RTCB RNA-splicing ligase RtcB homolog, Macaca fascicularis

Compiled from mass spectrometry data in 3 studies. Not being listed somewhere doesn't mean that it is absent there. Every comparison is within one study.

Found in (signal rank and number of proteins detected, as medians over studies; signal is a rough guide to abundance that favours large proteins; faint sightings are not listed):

cerebral cortex	#690 of 5300 (1 study)
spinal cord	#680 of 5200 (1 study)
liver	#1100 of 4300 (1 study)

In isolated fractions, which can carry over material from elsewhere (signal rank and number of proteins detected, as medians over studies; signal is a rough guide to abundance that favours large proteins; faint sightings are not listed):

cerebral cortex, synaptosomes	#430 of 7900 (1 study)